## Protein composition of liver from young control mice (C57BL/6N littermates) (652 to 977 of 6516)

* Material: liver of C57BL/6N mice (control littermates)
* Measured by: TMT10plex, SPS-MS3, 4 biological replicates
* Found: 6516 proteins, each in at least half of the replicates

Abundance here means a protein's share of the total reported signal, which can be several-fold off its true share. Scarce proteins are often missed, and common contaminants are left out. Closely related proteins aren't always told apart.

652. Hibadh, 3-hydroxyisobutyrate dehydrogenase, mitochondrial [Q99L13]	0.033%
653. Cyp2a12, Cytochrome P450 2A12 [P56593]	0.033%
654. Hibch, 3-hydroxyisobutyryl-CoA hydrolase, mitochondrial [Q8QZS1]	0.033%
655. Lamc1, Laminin subunit gamma-1 [P02468]	0.033%
656. Macroh2a1, Core histone macro-H2A.1 [Q9QZQ8]	0.033%
657. Snrnp200, U5 small nuclear ribonucleoprotein 200 kDa helicase [Q6P4T2]	0.033%
658. Mrps15, Small ribosomal subunit protein uS15m [Q9DC71]	0.033%
659. Gfm1, Elongation factor G, mitochondrial [Q8K0D5]	0.033%
660. Ndufa4, Cytochrome c oxidase subunit NDUFA4 [Q62425]	0.033%
661. Gart, Trifunctional purine biosynthetic protein adenosine-3 [Q64737]	0.033%
662. Sec16a, Protein transport protein Sec16A [E9QAT4]	0.032%
663. Akr1c14, 3-alpha-hydroxysteroid dehydrogenase type 1 [Q91WT7]	0.032%
664. Snrnp70, U1 small nuclear ribonucleoprotein 70 kDa [Q62376]	0.032%
665. Ptma, Prothymosin alpha [P26350]	0.032%
666. Psmc4, 26S proteasome regulatory subunit 6B [P54775]	0.032%
667. Afdn, Afadin [E9Q852]	0.032%
668. Ybx3, Y-box-binding protein 3 [Q9JKB3]	0.032%
669. Uroc1, Urocanate hydratase [Q8VC12]	0.032%
670. Ttr, Transthyretin [P07309]	0.032%
671. Rps23, Small ribosomal subunit protein uS12 [P62267]	0.032%
672. Ndufa6, NADH dehydrogenase [ubiquinone] 1 alpha subcomplex subunit 6 [Q9CQZ5]	0.032%
673. Hsd17b10, 3-hydroxyacyl-CoA dehydrogenase type-2 [Q99N15]	0.032%
674. Slc25a5, ADP/ATP translocase 2 [P51881]	0.032%
675. Abcb11, Bile salt export pump [Q9QY30]	0.032%
676. Psmc6, 26S proteasome regulatory subunit 10B [P62334]	0.032%
677. Gcc2, GRIP and coiled-coil domain-containing protein 2 [Q8CHG3]	0.032%
678. Psmd3, 26S proteasome non-ATPase regulatory subunit 3 [P14685]	0.032%
679. Iqgap1, Ras GTPase-activating-like protein IQGAP1 [Q9JKF1]	0.032%
680. Kgd4, Alpha-ketoglutarate dehydrogenase component 4 [Q9CQX8]	0.032%
681. Dhrs4, Dehydrogenase/reductase SDR family member 4 [Q99LB2]	0.031%
682. Psmd1, 26S proteasome non-ATPase regulatory subunit 1 [Q3TXS7]	0.031%
683. Atox1, Copper transport protein ATOX1 [O08997]	0.031%
684. Ogdh, 2-oxoglutarate dehydrogenase complex component E1 [Q60597]	0.031%
685. Aadat, Kynurenine/alpha-aminoadipate aminotransferase, mitochondrial [Q9WVM8]	0.031%
686. Elob, Elongin-B [P62869]	0.031%
687. Rps24, Small ribosomal subunit protein eS24 [P62849]	0.031%
688. Agl, Glycogen debranching enzyme [F8VPN4]	0.031%
689. Impdh2, Inosine-5'-monophosphate dehydrogenase 2 [P24547]	0.031%
690. Tbca, Tubulin-specific chaperone A [P48428]	0.031%
691. Strap, Serine-threonine kinase receptor-associated protein [Q9Z1Z2]	0.031%
692. Mettl26, Methyltransferase-like 26 [Q9DCS2]	0.031%
693. Upb1, Beta-ureidopropionase [Q8VC97]	0.031%
694. Itih2, Inter-alpha-trypsin inhibitor heavy chain H2 [Q61703]	0.031%
695. Ap3b1, AP-3 complex subunit beta-1 [Q9Z1T1]	0.031%
696. Acot12, Acetyl-coenzyme A thioesterase [Q9DBK0]	0.031%
697. Qars1, Glutamine--tRNA ligase [Q8BML9]	0.031%
698. Pnp, Purine nucleoside phosphorylase [P23492]	0.031%
699. Tpm3, Tropomyosin alpha-3 chain [P21107]	0.031%
700. Capzb, F-actin-capping protein subunit beta [A2AMW0]	0.031%
701. Tpm4, Tropomyosin alpha-4 chain [Q6IRU2]	0.031%
702. Amt, Aminomethyltransferase, mitochondrial [Q8CFA2]	0.031%
703. Sorbs2, Sorbin and SH3 domain containing 2 [D3Z080]	0.031%
704. Dcxr, L-xylulose reductase [Q91X52]	0.031%
705. Dnajb11, DnaJ homolog subfamily B member 11 [Q99KV1]	0.031%
706. Pgam2, Phosphoglycerate mutase 2 [O70250]	0.031%
707. Pdia5, Protein disulfide-isomerase A5 [Q921X9]	0.031%
708. Pitrm1, Presequence protease, mitochondrial [Q8K411]	0.031%
709. Acbd5, Acyl-CoA-binding domain-containing protein 5 [Q5XG73]	0.031%
710. Pgm3, Phosphoacetylglucosamine mutase [Q9CYR6]	0.03%
711. Slc27a5, Long-chain fatty acid transport protein 5 [Q4LDG0]	0.03%
712. Mia2, Melanoma inhibitory activity protein 2 [Q91ZV0]	0.03%
713. Fubp3, Far upstream element (FUSE) binding protein 3 [A2AJ72]	0.03%
714. Usp5, Ubiquitin carboxyl-terminal hydrolase 5 [P56399]	0.03%
715. G3bp1, Ras GTPase-activating protein-binding protein 1 [P97855]	0.03%
716. Ddx21, Nucleolar RNA helicase 2 [Q9JIK5]	0.03%
717. Pabpc4, Polyadenylate-binding protein [Q6PHQ9]	0.03%
718. Puf60, Poly(U)-binding-splicing factor PUF60 [Q3UEB3]	0.03%
719. Eif4b, Eukaryotic translation initiation factor 4B [Q8BGD9]	0.03%
720. Mvp, Major vault protein [Q9EQK5]	0.03%
721. Ppm1g, Protein phosphatase 1G [Q61074]	0.03%
722. Pipox, Peroxisomal sarcosine oxidase [Q9D826]	0.03%
723. Chchd3, MICOS complex subunit Mic19 [Q9CRB9]	0.03%
724. Purb, Transcriptional regulator protein Pur-beta [O35295]	0.03%
725. Phyh, Phytanoyl-CoA dioxygenase, peroxisomal [O35386]	0.03%
726. Acnat1, Acyl-coenzyme A amino acid N-acyltransferase 1 [A2AKK5]	0.03%
727. Aldh5a1, Succinate-semialdehyde dehydrogenase, mitochondrial [Q8BWF0]	0.03%
728. Mthfsl, 5-formyltetrahydrofolate cyclo-ligase [L7N466]	0.03%
729. Pfn1, Profilin-1 [P62962]	0.03%
730. Golga3, Golgin subfamily A member 3 [P55937]	0.029%
731. Eif5b, Eukaryotic translation initiation factor 5B [Q05D44]	0.029%
732. Letm1, Mitochondrial proton/calcium exchanger protein [Q9Z2I0]	0.029%
733. Rbm25, RNA-binding protein 25 [B2RY56]	0.029%
734. Khk, Ketohexokinase [P97328]	0.029%
735. Pebp1, Phosphatidylethanolamine-binding protein 1 [P70296]	0.029%
736. Psip1, PC4 and SFRS1-interacting protein [Q99JF8]	0.029%
737. Pcbd1, Pterin-4-alpha-carbinolamine dehydratase [P61458]	0.029%
738. Atxn2l, Ataxin-2-like protein [Q7TQH0]	0.029%
739. Hnrnpul2, Heterogeneous nuclear ribonucleoprotein U-like protein 2 [Q00PI9]	0.029%
740. Sntb1, Beta-1-syntrophin [Q99L88]	0.029%
741. Nmi, N-myc-interactor [O35309]	0.029%
742. Clip1, CAP-GLY domain containing linker protein 1 [F8WIA1]	0.029%
743. Uqcrq, Cytochrome b-c1 complex subunit 8 [Q9CQ69]	0.029%
744. Mogs, Mannosyl-oligosaccharide glucosidase [Q80UM7]	0.029%
745. Dpy30, Protein dpy-30 homolog [Q99LT0]	0.029%
746. Nedd4, E3 ubiquitin-protein ligase NEDD4 [P46935]	0.029%
747. Cndp2, Cytosolic non-specific dipeptidase [Q9D1A2]	0.029%
748. Timm44, Mitochondrial import inner membrane translocase subunit TIM44 [O35857]	0.029%
749. Glrx3, Glutaredoxin-3 [Q9CQM9]	0.029%
750. Bclaf1, Bcl-2-associated transcription factor 1 [Q8K019]	0.029%
751. Vapb, Vesicle-associated membrane protein-associated protein B [Q9QY76]	0.029%
752. Hgd, Homogentisate 1,2-dioxygenase [O09173]	0.029%
753. Mrpl11, Large ribosomal subunit protein uL11m [Q9CQF0]	0.029%
754. Rpl35a, Large ribosomal subunit protein eL33 [O55142]	0.029%
755. Abcf1, ATP-binding cassette sub-family F member 1 [Q6P542]	0.029%
756. Ccar1, Cell division cycle and apoptosis regulator protein 1 [Q8CH18]	0.029%
757. Psap, Prosaposin [Q61207]	0.029%
758. Ranbp1, Ran-specific GTPase-activating protein [P34022]	0.029%
759. Stard10, START domain-containing protein 10 [Q9JMD3]	0.029%
760. Rps10, Small ribosomal subunit protein eS10 [P63325]	0.029%
761. Ces2e, Pyrethroid hydrolase Ces2e [Q8BK48]	0.029%
762. Adhfe1, Hydroxyacid-oxoacid transhydrogenase, mitochondrial [Q8R0N6]	0.029%
763. Tmed10, Transmembrane emp24 domain-containing protein 10 [Q9D1D4]	0.029%
764. Acad8, Isobutyryl-CoA dehydrogenase, mitochondrial [Q9D7B6]	0.029%
765. Elavl1, ELAV-like protein 1 [P70372]	0.029%
766. Snx3, Sorting nexin-3 [O70492]	0.029%
767. Epb41, Protein 4.1 [P48193]	0.028%
768. Srpra, Signal recognition particle receptor subunit alpha [Q9DBG7]	0.028%
769. Txndc12, Thioredoxin domain-containing protein 12 [Q9CQU0]	0.028%
770. Cnpy2, Protein canopy homolog 2 [Q9QXT0]	0.028%
771. Cdc37, Hsp90 co-chaperone Cdc37 [Q61081]	0.028%
772. Vdac3, Non-selective voltage-gated ion channel VDAC3 [Q60931]	0.028%
773. Nap1l4, Nucleosome assembly protein 1-like 4 [Q78ZA7]	0.028%
774. Acad10, Acyl-CoA dehydrogenase family member 10 [Q8K370]	0.028%
775. Vwa5a, von Willebrand factor A domain-containing protein 5A [Q99KC8]	0.028%
776. Eftud2, 116 kDa U5 small nuclear ribonucleoprotein component [O08810]	0.028%
777. Epn1, Epsin-1 [Q80VP1]	0.028%
778. Psma3, Proteasome subunit alpha type-3 [O70435]	0.028%
779. Mprip, Myosin phosphatase Rho-interacting protein [Q5SWZ5]	0.028%
780. Ttc38, Tetratricopeptide repeat protein 38 [A3KMP2]	0.028%
781. Lrrc47, Leucine-rich repeat-containing protein 47 [Q505F5]	0.028%
782. Tstd1, Thiosulfate sulfurtransferase (rhodanese)-like domain containing 1 [E9PY03]	0.028%
783. Abhd14b, Putative protein-lysine deacylase ABHD14B [Q8VCR7]	0.028%
784. Eif1ax, Eukaryotic translation initiation factor 1A, X-chromosomal [Q8BMJ3]	0.028%
785. Cfb, Complement factor B [P04186]	0.028%
786. Rock1, Rho-associated protein kinase 1 [P70335]	0.028%
787. Pls3, Plastin-3 [Q99K51]	0.028%
788. Srrm2, Serine/arginine repetitive matrix protein 2 [Q8BTI8]	0.028%
789. Echdc3, Enoyl-CoA hydratase domain-containing protein 3, mitochondrial [Q9D7J9]	0.028%
790. Txn, Thioredoxin [P10639]	0.028%
791. Dnm2, Dynamin-2 [G3X9G4]	0.028%
792. Kpnb1, Importin subunit beta-1 [P70168]	0.028%
793. Rps12, Small ribosomal subunit protein eS12 [P63323]	0.028%
794. Aimp1, Aminoacyl tRNA synthase complex-interacting multifunctional protein 1 [P31230]	0.028%
795. Mta2, Metastasis-associated protein MTA2 [Q9R190]	0.028%
796. Prrc2a, Protein PRRC2A [Q7TSC1]	0.027%
797. Atxn2, Ataxin-2 [O70305]	0.027%
798. Glod4, Glyoxalase domain-containing protein 4 [Q9CPV4]	0.027%
799. Gss, Glutathione synthetase [P51855]	0.027%
800. Apoh, Beta-2-glycoprotein 1 [Q01339]	0.027%
801. Rdh16, Retinol dehydrogenase 16 [O54909]	0.027%
802. Rad23b, UV excision repair protein RAD23 homolog B [P54728]	0.027%
803. Prrc1, Protein PRRC1 [Q3UPH1]	0.027%
804. Syap1, Synapse-associated protein 1 [Q9D5V6]	0.027%
805. Eif2s2, Eukaryotic translation initiation factor 2 subunit 2 [Q99L45]	0.027%
806. Pals2, Protein PALS2 [Q9JLB0]	0.027%
807. Eif3g, Eukaryotic translation initiation factor 3 subunit G [Q9Z1D1]	0.027%
808. Lactb, Serine beta-lactamase-like protein LACTB, mitochondrial [Q9EP89]	0.027%
809. Smarcc2, SWI/SNF complex subunit SMARCC2 [Q6PDG5]	0.027%
810. Snap29, Synaptosomal-associated protein 29 [Q9ERB0]	0.027%
811. Slc25a11, Mitochondrial 2-oxoglutarate/malate carrier protein [Q9CR62]	0.027%
812. Srrt, Serrate RNA effector molecule homolog [Q99MR6]	0.027%
813. Decr2, Peroxisomal 2,4-dienoyl-CoA reductase [(3E)-enoyl-CoA-producing] [Q9WV68]	0.027%
814. Ndufb5, NADH dehydrogenase [ubiquinone] 1 beta subcomplex subunit 5, mitochondrial [Q9CQH3]	0.027%
815. Svil, Supervillin [Q8K4L3]	0.027%
816. Nmral1, NmrA-like family domain-containing protein 1 [Q8K2T1]	0.027%
817. Smarca5, SWI/SNF-related matrix-associated actin-dependent regulator of chromatin subfamily A member 5 [Q91ZW3]	0.027%
818. Gsn, Gelsolin [P13020]	0.027%
819. Sart1, U4/U6.U5 tri-snRNP-associated protein 1 [Q9Z315]	0.027%
820. Coq8a, Atypical kinase COQ8A, mitochondrial [Q60936]	0.027%
821. Nampt, Nicotinamide phosphoribosyltransferase [Q99KQ4]	0.027%
822. Pm20d1, N-fatty-acyl-amino acid synthase/hydrolase PM20D1 [Q8C165]	0.027%
823. Prkar2a, cAMP-dependent protein kinase type II-alpha regulatory subunit [P12367]	0.027%
824. Ruvbl1, RuvB-like 1 [P60122]	0.027%
825. Qdpr, Dihydropteridine reductase [Q8BVI4]	0.027%
826. Ostf1, Osteoclast-stimulating factor 1 [Q62422]	0.027%
827. Nasp, Nuclear autoantigenic sperm protein [Q99MD9]	0.026%
828. Tnc, Tenascin [Q80YX1]	0.026%
829. Actr3, Actin-related protein 3 [Q99JY9]	0.026%
830. Eif4a1, Eukaryotic initiation factor 4A-I [P60843]	0.026%
831. Psmd9, 26S proteasome non-ATPase regulatory subunit 9 [Q9CR00]	0.026%
832. Rmdn3, Regulator of microtubule dynamics protein 3 [Q3UJU9]	0.026%
833. Bag1, BAG family molecular chaperone regulator 1 [Q60739]	0.026%
834. Mrpl28, Large ribosomal subunit protein bL28m [Q9D1B9]	0.026%
835. Q91V76, Ester hydrolase C11orf54 homolog	0.026%
836. Api5, Apoptosis inhibitor 5 [O35841]	0.026%
837. Clu, Clusterin [Q06890]	0.026%
838. Ruvbl2, RuvB-like 2 [Q9WTM5]	0.026%
839. Eif2a, Eukaryotic translation initiation factor 2A [Q8BJW6]	0.026%
840. Syne2, Nesprin-2 [Q6ZWQ0]	0.026%
841. Hars1, Histidine--tRNA ligase, cytoplasmic [Q61035]	0.026%
842. Znf638, Zinc finger protein 638 [Q61464]	0.026%
843. Ca2, Carbonic anhydrase 2 [P00920]	0.026%
844. Hnrnpul1, Heterogeneous nuclear ribonucleoprotein U-like protein 1 [Q8VDM6]	0.026%
845. Napg, Gamma-soluble NSF attachment protein [Q9CWZ7]	0.026%
846. Ywhag, 14-3-3 protein gamma [P61982]	0.026%
847. Fasn, Fatty acid synthase [P19096]	0.026%
848. Slirp, SRA stem-loop-interacting RNA-binding protein, mitochondrial [Q9D8T7]	0.026%
849. Nomo1, BOS complex subunit NOMO1 [Q6GQT9]	0.026%
850. Gbp7, Guanylate-binding protein 7 [Q91Z40]	0.026%
851. Dhfr, Dihydrofolate reductase [P00375]	0.025%
852. H6pd, GDH/6PGL endoplasmic bifunctional protein [Q8CFX1]	0.025%
853. Hsd11b1, 11-beta-hydroxysteroid dehydrogenase 1 [P50172]	0.025%
854. Txlna, Alpha-taxilin [Q6PAM1]	0.025%
855. Cyp3a11, Cytochrome P450 3A11 [Q64459]	0.025%
856. Txnrd2, Thioredoxin reductase 2, mitochondrial [Q9JLT4]	0.025%
857. Ssr1, Translocon-associated protein subunit alpha [Q9CY50]	0.025%
858. Hook3, Protein Hook homolog 3 [Q8BUK6]	0.025%
859. Atp6v1a, V-type proton ATPase catalytic subunit A [P50516]	0.025%
860. Pdlim5, ENH isoform 1e [D9J302]	0.025%
861. Arhgef12, Rho guanine nucleotide exchange factor 12 [Q8R4H2]	0.025%
862. Rpl36, Large ribosomal subunit protein eL36 [P47964]	0.025%
863. Copb2, Coatomer subunit beta' [O55029]	0.025%
864. Sgta, Small glutamine-rich tetratricopeptide repeat-containing protein alpha [Q8BJU0]	0.025%
865. Ctsd, Cathepsin D [P18242]	0.025%
866. Mtus1, Microtubule-associated tumor suppressor 1 homolog [Q5HZI1]	0.025%
867. Lcp1, Plastin-2 [Q61233]	0.025%
868. Gpx1, Glutathione peroxidase 1 [P11352]	0.025%
869. Mtdh, Protein LYRIC [Q80WJ7]	0.025%
870. Arhgdia, Rho GDP-dissociation inhibitor 1 [Q99PT1]	0.025%
871. Gstz1, Maleylacetoacetate isomerase [A0A1Y7VJZ2]	0.025%
872. Gldc, Glycine dehydrogenase (decarboxylating), mitochondrial [Q91W43]	0.025%
873. Mix23, Protein MIX23 [Q8R3Q6]	0.025%
874. Rpsa, Small ribosomal subunit protein uS2 [P14206]	0.025%
875. Pdxdc1, Pyridoxal-dependent decarboxylase domain-containing protein 1 [A0A0R4J034]	0.025%
876. Rack1, Small ribosomal subunit protein RACK1 [P68040]	0.025%
877. S100a9, Protein S100-A9 [P31725]	0.025%
878. Cops4, COP9 signalosome complex subunit 4 [O88544]	0.025%
879. Abce1, ATP-binding cassette sub-family E member 1 [P61222]	0.025%
880. Pecr, Peroxisomal trans-2-enoyl-CoA reductase [Q99MZ7]	0.025%
881. Gstt1, Glutathione S-transferase theta-1 [Q64471]	0.025%
882. Klc4, Kinesin light chain 4 [Q9DBS5]	0.025%
883. Reep5, Receptor expression-enhancing protein 5 [Q60870]	0.025%
884. Lonp2, Lon protease homolog 2, peroxisomal [Q9DBN5]	0.025%
885. Akr1b7, Aldo-keto reductase family 1 member B7 [P21300]	0.025%
886. Snw1, SNW domain-containing protein 1 [Q9CSN1]	0.025%
887. Cltb, Clathrin light chain B [Q6IRU5]	0.025%
888. C4b, Complement C4-B [P01029]	0.025%
889. Tnxb, Tenascin X [O35452]	0.024%
890. Ranbp3, Ran-binding protein 3 [Q9CT10]	0.024%
891. Spag9, C-Jun-amino-terminal kinase-interacting protein 4 [Q58A65]	0.024%
892. Cse1l, Exportin-2 [Q9ERK4]	0.024%
893. Dlg1, Disks large homolog 1 [Q811D0]	0.024%
894. Atad3a, ATPase family AAA domain-containing protein 3A [Q925I1]	0.024%
895. Son, Protein SON [Q9QX47]	0.024%
896. Tns1, Tensin-1 [E9Q0S6]	0.024%
897. Tmt1b, Thiol S-methyltransferase TMT1B [Q9DD20]	0.024%
898. Ndufs6, NADH dehydrogenase [ubiquinone] iron-sulfur protein 6, mitochondrial [P52503]	0.024%
899. Hdgf, Hepatoma-derived growth factor [P51859]	0.024%
900. Cyp2b9, Cytochrome P450 2B9 [P12790]	0.024%
901. Akr7a2, Aflatoxin B1 aldehyde reductase member 2 [Q8CG76]	0.024%
902. Cgnl1, Cingulin-like protein 1 [Q6AW69]	0.024%
903. Ehd3, EH domain-containing protein 3 [Q9QXY6]	0.024%
904. Fhl1, Four and a half LIM domains protein 1 [A2AEX8]	0.024%
905. Elovl2, Very long chain fatty acid elongase 2 [Q9JLJ4]	0.024%
906. Phpt1, 14 kDa phosphohistidine phosphatase [Q9DAK9]	0.024%
907. Acsm5, Acyl-coenzyme A synthetase ACSM5, mitochondrial [Q8BGA8]	0.024%
908. Mrpl27, Large ribosomal subunit protein bL27m [Q99N92]	0.024%
909. Plpbp, Pyridoxal phosphate homeostasis protein [Q9Z2Y8]	0.024%
910. Ola1, Obg-like ATPase 1 [Q9CZ30]	0.024%
911. Myo6, Unconventional myosin-VI [E9Q174]	0.024%
912. Dab2, Disabled homolog 2 [P98078]	0.024%
913. Pter, N-acetyltaurine hydrolase [Q60866]	0.024%
914. Rpl12, Large ribosomal subunit protein uL11 [P35979]	0.024%
915. Cyp2c37, Cytochrome P450 2C37 [P56654]	0.024%
916. Ank3, Ankyrin-3 [G5E8K5]	0.024%
917. Arpc4, Actin-related protein 2/3 complex subunit 4 [P59999]	0.024%
918. Pnpt1, Polyribonucleotide nucleotidyltransferase 1, mitochondrial [Q8K1R3]	0.024%
919. Diaph1, Protein diaphanous homolog 1 [O08808]	0.024%
920. Dpysl2, Dihydropyrimidinase-related protein 2 [O08553]	0.024%
921. Nudt12, NAD-capped RNA hydrolase NUDT12 [Q9DCN1]	0.024%
922. Map4, Microtubule-associated protein [A0A0G2JFH2]	0.024%
923. Tpd52l2, Tumor protein D54 [Q9CYZ2]	0.024%
924. Lactb2, Endoribonuclease LACTB2 [Q99KR3]	0.024%
925. Tcof1, Treacle protein [O08784]	0.024%
926. Rbm10, RNA-binding protein 10 [Q99KG3]	0.024%
927. Mtpn, Myotrophin [P62774]	0.024%
928. Anxa4, Annexin A4 [P97429]	0.024%
929. Nop56, Nucleolar protein 56 [Q9D6Z1]	0.024%
930. Ptpn11, Tyrosine-protein phosphatase non-receptor type 11 [P35235]	0.023%
931. Hnrnpa1, Heterogeneous nuclear ribonucleoprotein A1 [P49312]	0.023%
932. Ppat, Amidophosphoribosyltransferase [Q8CIH9]	0.023%
933. Hmgb3, High mobility group protein B3 [O54879]	0.023%
934. Ccar2, Cell cycle and apoptosis regulator protein 2 [Q8VDP4]	0.023%
935. Nars1, Asparagine--tRNA ligase, cytoplasmic [Q8BP47]	0.023%
936. Dlst, Dihydrolipoyllysine-residue succinyltransferase component of 2-oxoglutarate dehydrogenase complex, mitochondrial [Q9D2G2]	0.023%
937. Rpl37a, Large ribosomal subunit protein eL43 [P61514]	0.023%
938. Sltm, SAFB-like transcription modulator [Q8CH25]	0.023%
939. Igbp1, Immunoglobulin-binding protein 1 [Q61249]	0.023%
940. Bsg, Basigin [P18572]	0.023%
941. Ddx42, ATP-dependent RNA helicase DDX42 [Q810A7]	0.023%
942. Acad9, Complex I assembly factor ACAD9, mitochondrial [Q8JZN5]	0.023%
943. Sf3a3, Splicing factor 3A subunit 3 [Q9D554]	0.023%
944. Lman1, Protein ERGIC-53 [Q9D0F3]	0.023%
945. Mtco2, Cytochrome c oxidase subunit 2 [P00405]	0.023%
946. Anxa1, Annexin A1 [P10107]	0.023%
947. Psmb1, Proteasome subunit beta type-1 [O09061]	0.023%
948. Cp, Ceruloplasmin [G3X9T8]	0.023%
949. Srsf3, Serine/arginine-rich splicing factor 3 [P84104]	0.023%
950. Top2b, DNA topoisomerase 2-beta [Q64511]	0.023%
951. Psma4, Proteasome subunit alpha type-4 [Q9R1P0]	0.023%
952. Mrpl58, Large ribosomal subunit protein mL62 [Q8R035]	0.023%
953. Pcyt1a, Choline-phosphate cytidylyltransferase A [P49586]	0.023%
954. Coro1b, Coronin-1B [Q9WUM3]	0.023%
955. Gbf1, Golgi-specific brefeldin A-resistance guanine nucleotide exchange factor 1 [Q6DFZ1]	0.023%
956. Mecp2, Methyl-CpG-binding protein 2 [Q9Z2D6]	0.023%
957. Fdxr, NADPH:adrenodoxin oxidoreductase, mitochondrial [Q61578]	0.023%
958. Pdha1, Pyruvate dehydrogenase E1 component subunit alpha, somatic form, mitochondrial [P35486]	0.023%
959. Dhtkd1, 2-oxoadipate dehydrogenase complex component E1 [A2ATU0]	0.023%
960. Mgst1, Microsomal glutathione S-transferase 1 [Q91VS7]	0.023%
961. Hsd3b3/Hsd3b2/Hsd3b6, 3 beta-hydroxysteroid dehydrogenase/Delta 5-->4-isomerase type 3 [P26150]	0.022%
962. Psmc2, 26S proteasome regulatory subunit 7 [P46471]	0.022%
963. Dctn2, Dynactin subunit 2 [Q99KJ8]	0.022%
964. Eef1b, Elongation factor 1-beta [O70251]	0.022%
965. Snx12, Sorting nexin-12 [O70493]	0.022%
966. Ywhah, 14-3-3 protein eta [P68510]	0.022%
967. Xrn2, 5'-3' exoribonuclease 2 [Q9DBR1]	0.022%
968. Safb, Scaffold attachment factor B1 [D3YXK2]	0.022%
969. F2, Prothrombin [P19221]	0.022%
970. Msra, Mitochondrial peptide methionine sulfoxide reductase [Q9D6Y7]	0.022%
971. Eps15, Epidermal growth factor receptor substrate 15 [P42567]	0.022%
972. Gsta4, Glutathione S-transferase A4 [P24472]	0.022%
973. Ndufb9, NADH dehydrogenase [ubiquinone] 1 beta subcomplex subunit 9 [Q9CQJ8]	0.022%
974. Agmat, Guanidino acid hydrolase, mitochondrial [A2AS89]	0.022%
975. Atic, Bifunctional purine biosynthesis protein ATIC [Q9CWJ9]	0.022%
976. Gchfr, GTP cyclohydrolase 1 feedback regulatory protein [P99025]	0.022%
977. Cs, Citrate synthase, mitochondrial [Q9CZU6]	0.022%